# Saccharomyces cerevisiae Altered inheritance of mitochondria protein 46, mitochondrial (AIM46)

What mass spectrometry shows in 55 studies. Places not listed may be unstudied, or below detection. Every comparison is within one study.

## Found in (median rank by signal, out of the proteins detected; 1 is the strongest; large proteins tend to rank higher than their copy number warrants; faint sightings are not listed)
  cultured cells: no. 1700 of 3700 (39 studies, middle half 1300 to 2100)
  colonies: no. 1400 of 2500 (1 study)
  meiotic cells: no. 1500 of 2600 (1 study)

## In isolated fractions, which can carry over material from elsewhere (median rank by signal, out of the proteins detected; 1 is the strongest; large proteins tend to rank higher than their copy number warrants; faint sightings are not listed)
  cultured cells, mitochondria: no. 490 of 2700 (6 studies, 300 to 1200)
  cultured cells, 3,000 g pellet: no. 740 of 3900 (1 study)
  cultured cells, 1,000 g pellet: no. 780 of 3900 (1 study)
  cultured cells, nucleus: no. 800 of 3300 (1 study)

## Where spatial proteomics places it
  mitochondrion: yeast cells

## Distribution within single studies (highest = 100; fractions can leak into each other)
  fractions of cultured cells: ER membranes, Rtn1 immunoisolation 100, crude membranes 52, whole 40, carbonate-washed membranes 38
  fractions of cultured cells: 3,000 g pellet 100, 1,000 g pellet 89, 6,000 g pellet 38

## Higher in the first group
  wild-type Saccharomyces cerevisiae cells grown in SCD medium; rpn4 deletion vs wild type, both untreated: 1.8-fold (n=4)
  Saccharomyces cerevisiae cells; UPF3 deletion vs wild type: 1.8-fold (n=4)
  Saccharomyces cerevisiae cells; ethanol vs glucose as carbon source, wild type: 2.1-fold (n=4)
  mitochondria isolated from Saccharomyces cerevisiae YPH499 cells; 37 °C vs 23 °C in wild type: 1.8-fold (n=4)

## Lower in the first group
  glucose-limited chemostat cultures of Saccharomyces cerevisiae CEN.PK113-7D; two-compartment scale-down system with glucose gradients vs single well-mixed chemostat: 2.9-fold (n=18)
  Saccharomyces cerevisiae cells grown in synthetic complete glucose medium; ups1Δ vs wild type: 1.7-fold (n=4)
  Saccharomyces cerevisiae cells; Hsf1 depletion with Msn2/Msn4 deletion vs wild type, at 37 °C for 60 min: 2.1-fold (n=3)

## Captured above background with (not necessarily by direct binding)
  Protein A affinity purifications from Saccharomyces cerevisiae mitochondria; Mic60-PA pull-down vs untagged wild-type control: 6.2-fold (n=4)
  Psd1-His containing complexes from mitochondria of Saccharomyces cerevisiae; Psd1-His vs untagged wild type: 8.3-fold (n=4)

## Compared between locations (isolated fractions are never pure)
  Saccharomyces cerevisiae cells expressing Elo3 bait grown in SCD complete medium; Elo3-isolated ER membranes vs whole cell lysate: 1.9-fold higher (n=3)
  Saccharomyces cerevisiae cells expressing Rtn1 bait grown in SCD complete medium; Rtn1-isolated ER membranes vs whole cell lysate: 1.4-fold higher (n=3)